Change in VCP-associated proteins after USP7 inhibition with P22077 in DSP-cross-linked human HCT116 cells

USP7 is a deubiquitylase that limits ubiquitylation of SUMO-modified proteins at DNA replication forks. VCP (p97) is an ATPase that extracts modified proteins from chromatin. HCT116 cells were treated with 50 µM P22077, a USP7 inhibitor that also acts on the related USP47, or with DMSO for 4 h. After DSP cross-linking, VCP was immunoprecipitated to compare its partners under the two conditions.

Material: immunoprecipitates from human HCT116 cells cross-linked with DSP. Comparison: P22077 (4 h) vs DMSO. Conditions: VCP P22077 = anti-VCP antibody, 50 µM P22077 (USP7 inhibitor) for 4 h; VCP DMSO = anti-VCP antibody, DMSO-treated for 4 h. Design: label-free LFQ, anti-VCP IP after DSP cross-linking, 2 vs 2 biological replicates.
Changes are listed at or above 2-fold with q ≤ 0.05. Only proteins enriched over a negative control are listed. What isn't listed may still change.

Of 598 proteins compared, 88 were higher and 47 lower in “VCP P22077” than in “VCP DMSO”.

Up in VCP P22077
TUBB4B/TUBB4A Tubulin beta-4B chain | 190x, q=1e-05
TUBB/TUBB2B/TUBB2A/… Tubulin beta chain | 78x, q=1e-05
TUBA1B Tubulin alpha-1B chain | 53x, q=1e-05
DNAJB1 DnaJ homolog subfamily B member 1 | 19x, q=1e-05
PHB1 Prohibitin 1 | 17x, q=0.0009
MLF2 Myeloid leukemia factor 2 | 16x, q=5e-05
BAG3 BAG family molecular chaperone regulator 3 | 14x, q=2e-05
SNRNP200 U5 small nuclear ribonucleoprotein 200 kDa helicase | 13x, q=0.002
HSPA1A Heat shock 70 kDa protein 1A | 12x, q=1e-05
PSMD1 26S proteasome non-ATPase regulatory subunit 1 | 11x, q=0.0003
DNAJB6 DnaJ homolog subfamily B member 6 | 10x, q=0.0001
ACTA1/ACTC1/ACTG2/… Actin, alpha skeletal muscle | 6.4x, q=0.0002
RPL23 Large ribosomal subunit protein uL14 | 6x, q=7e-05
HNRNPA0 Heterogeneous nuclear ribonucleoprotein A0 | 6x, q=0.0002
TARDBP TAR DNA-binding protein 43 | 5.8x, q=8e-05
PSMA1 Proteasome subunit alpha type-1 | 5.7x, q=0.003
MATR3 Matrin-3 | 5.7x, q=6e-05
DSTN Destrin | 5.7x, q=8e-05
UBE4A Ubiquitin conjugation factor E4 A | 5.4x, q=0.0006
WRNIP1 ATPase WRNIP1 | 5.3x, q=0.0003
HSPB1 Heat shock protein beta-1 | 5.2x, q=2e-05
HSPA8 Heat shock cognate 71 kDa protein | 5.1x, q=2e-05
RPS16 Small ribosomal subunit protein uS9 | 5.1x, q=0.0002
MYO1B Unconventional myosin-Ib | 5x, q=0.0003
TFRC Transferrin receptor protein 1 | 5x, q=0.0003
BAG2 BAG family molecular chaperone regulator 2 | 4.9x, q=0.001
MCM3 DNA replication licensing factor MCM3 | 4.7x, q=0.0003
UBTF Nucleolar transcription factor 1 | 4.5x, q=0.0004
PSMC6 26S proteasome regulatory subunit 10B | 4.1x, q=0.0002
HNRNPM Heterogeneous nuclear ribonucleoprotein M | 4.1x, q=4e-05
FASN Fatty acid synthase | 3.9x, q=0.002
PSMA7/PSMA8 Proteasome subunit alpha type-7 | 3.8x, q=0.0002
LRRC59 Leucine-rich repeat-containing protein 59 | 3.6x, q=0.001
ELAVL1 ELAV-like protein 1 | 3.6x, q=0.0002
MYO1C Unconventional myosin-Ic | 3.6x, q=0.001
AP2A1 AP-2 complex subunit alpha-1 | 3.5x, q=0.001
CCT3 T-complex protein 1 subunit gamma | 3.5x, q=0.002
DNAJA1 DnaJ homolog subfamily A member 1 | 3.4x, q=0.0002
DERL1 Derlin-1 | 3.4x, q=0.001
PCBP2/PCBP3 Poly(rC)-binding protein 2 | 3.4x, q=0.0004
H3C15/H3-4/H3-3A/… Histone H3.2 | 3.3x, q=0.0002
MYL12A/MYL12B Myosin regulatory light chain 12A | 3.2x, q=0.0002
AMFR E3 ubiquitin-protein ligase AMFR | 3.2x, q=0.009
FAF2 FAS-associated factor 2 | 3.1x, q=0.0008
HNRNPH2 Heterogeneous nuclear ribonucleoprotein H2 | 2.9x, q=0.001
PSMD2 26S proteasome non-ATPase regulatory subunit 2 | 2.9x, q=0.001
PSMC2 26S proteasome regulatory subunit 7 | 2.9x, q=0.001
CAPZA2 F-actin-capping protein subunit alpha-2 | 2.9x, q=0.04
MSN Moesin | 2.8x, q=0.05
COPB2 Coatomer subunit beta' | 2.8x, q=0.006
MYH9 Myosin-9 | 2.8x, q=0.0004
DDB1 DNA damage-binding protein 1 | 2.8x, q=0.008
MYOF Myoferlin | 2.7x, q=0.008
PPP2R1A Serine/threonine-protein phosphatase 2A 65 kDa regulatory subunit A alpha isoform | 2.7x, q=0.002
XRCC6 X-ray repair cross-complementing protein 6 | 2.6x, q=0.01
TMPO Lamina-associated polypeptide 2, isoforms beta/gamma | 2.6x, q=0.0004
FAF1 FAS-associated factor 1 | 2.6x, q=0.002
PSMC1 26S proteasome regulatory subunit 4 | 2.6x, q=0.005
TKT Transketolase | 2.6x, q=0.0009
ALDH18A1 Delta-1-pyrroline-5-carboxylate synthase | 2.6x, q=0.004
TRAFD1 TRAF-type zinc finger domain-containing protein 1 | 2.6x, q=0.01
PSMC3 26S proteasome regulatory subunit 6A | 2.6x, q=0.001
DNAJA2 DnaJ homolog subfamily A member 2 | 2.6x, q=0.004
SUPT16H FACT complex subunit SPT16 | 2.5x, q=0.01
RPS3A Small ribosomal subunit protein eS1 | 2.5x, q=0.001
EFTUD2 116 kDa U5 small nuclear ribonucleoprotein component | 2.4x, q=0.008
RACK1 Small ribosomal subunit protein RACK1 | 2.4x, q=0.01
HNRNPH3 Heterogeneous nuclear ribonucleoprotein H3 | 2.4x, q=0.0006
PSMC4 26S proteasome regulatory subunit 6B | 2.4x, q=0.001
RAD23B UV excision repair protein RAD23 homolog B | 2.4x, q=0.004
EIF5A/EIF5A2/EIF5AL1 Eukaryotic translation initiation factor 5A-1 | 2.4x, q=0.002
DYNLL2 Dynein light chain 2, cytoplasmic | 2.3x, q=0.003
NOSIP Nitric oxide synthase-interacting protein | 2.3x, q=0.001
SLC25A5/SLC25A6/SLC25A4/… ADP/ATP translocase 2 | 2.3x, q=0.002
HP1BP3 Heterochromatin protein 1-binding protein 3 | 2.3x, q=0.004
SUMO1 Small ubiquitin-related modifier 1 | 2.3x, q=0.005
PSMA5 Proteasome subunit alpha type-5 | 2.2x, q=0.0004
PSMB7 Proteasome subunit beta type-7 | 2.2x, q=0.002
ACTR3 Actin-related protein 3 | 2.2x, q=0.02
PPP1CA Serine/threonine-protein phosphatase PP1-alpha catalytic subunit | 2.1x, q=0.002
DHX9 ATP-dependent RNA helicase A | 2.1x, q=0.0006
MYH10 Myosin-10 | 2.1x, q=0.001
TRA2A Transformer-2 protein homolog alpha | 2.1x, q=0.003
RUVBL1 RuvB-like 1 | 2x, q=0.0009
KPNB1 Importin subunit beta-1 | 2x, q=0.008
CSNK2B Casein kinase II subunit beta | 2x, q=0.002
ACTG1 Actin, cytoplasmic 2 | 2x, q=0.0003
UBE2I SUMO-conjugating enzyme UBC9 | 2x, q=0.01

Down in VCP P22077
AKAP12 A-kinase anchor protein 12 | 4.3x, q=0.0005
OS9 Protein OS-9 | 3.8x, q=0.0006
PPL Periplakin | 3x, q=0.001
TFG Protein TFG | 3x, q=0.01
CLTB Clathrin light chain B | 3x, q=0.0005
CHCHD3 MICOS complex subunit MIC19 | 2.9x, q=0.0004
EVPL Envoplakin | 2.8x, q=0.001
YBX1 Y-box-binding protein 1 | 2.7x, q=0.0002
AGFG1 Arf-GAP domain and FG repeat-containing protein 1 | 2.6x, q=0.004
UBXN1 UBX domain-containing protein 1 | 2.6x, q=0.0004
LAD1 Ladinin-1 | 2.6x, q=0.0002
TNKS1BP1 182 kDa tankyrase-1-binding protein | 2.5x, q=0.002
RRBP1 Ribosome-binding protein 1 | 2.5x, q=0.005
KIAA1671 Uncharacterized protein KIAA1671 | 2.5x, q=0.0002
SFN 14-3-3 protein sigma | 2.4x, q=0.001
LASP1 LIM and SH3 domain protein 1 | 2.4x, q=0.03
CTTN Src substrate cortactin | 2.4x, q=0.0004
PDLIM2 PDZ and LIM domain protein 2 | 2.4x, q=0.005
DBN1 Drebrin | 2.4x, q=0.009
MISP Mitotic interactor and substrate of PLK1 | 2.4x, q=0.0002
PDIA3 Protein disulfide-isomerase A3 | 2.3x, q=0.0004
TRIOBP TRIO and F-actin-binding protein | 2.3x, q=0.002
NUP153 Nuclear pore complex protein Nup153 | 2.2x, q=0.001
NUP50 Nuclear pore complex protein Nup50 | 2.2x, q=0.0009
ERP29 Endoplasmic reticulum resident protein 29 | 2.2x, q=0.002
PPP1R18 Phostensin | 2.2x, q=0.003
H1-2 Histone H1.2 | 2.2x, q=0.0009
CLTA Clathrin light chain A | 2.2x, q=0.001
YWHAG 14-3-3 protein gamma | 2.2x, q=0.001
ITPRID2 Protein ITPRID2 | 2.2x, q=0.0003
SRSF1 Serine/arginine-rich splicing factor 1 | 2.2x, q=0.0009
EEF1B2 Elongation factor 1-beta | 2.2x, q=0.002
PPP1R12A Protein phosphatase 1 regulatory subunit 12A | 2.2x, q=0.0009
ATXN2L Ataxin-2-like protein | 2.2x, q=0.003
ZYX Zyxin | 2.2x, q=0.0008
PDIA4 Protein disulfide-isomerase A4 | 2.1x, q=0.001
ASPSCR1 Tether containing UBX domain for GLUT4 | 2.1x, q=0.0008
PALLD Palladin | 2.1x, q=0.001
TPR Nucleoprotein TPR | 2.1x, q=0.0003
SERBP1 SERPINE1 mRNA-binding protein 1 | 2.1x, q=0.003
SRSF6 Serine/arginine-rich splicing factor 6 | 2.1x, q=0.001
ENAH Protein enabled homolog | 2.1x, q=0.003
CALD1 Caldesmon | 2.1x, q=0.0006
TXNDC5 Thioredoxin domain-containing protein 5 | 2.1x, q=0.002
RPL8 Large ribosomal subunit protein uL2 | 2x, q=0.04
RPL29 Large ribosomal subunit protein eL29 | 2x, q=0.02
LUZP1 Leucine zipper protein 1 | 2x, q=0.0008

Proteasome subunits (PSMD1, PSMA1, PSMC6, PSMC4) and the replicative helicase subunit MCM3 are more associated with VCP after inhibition. So are tubulins and heat-shock chaperones such as DNAJB1, BAG3, HSPA1A and HSPB1, which suggests that the high inhibitor dose also causes protein-folding stress. The cofactor UBXN1, along with several actin-cortex and epithelial plakin proteins, is less associated.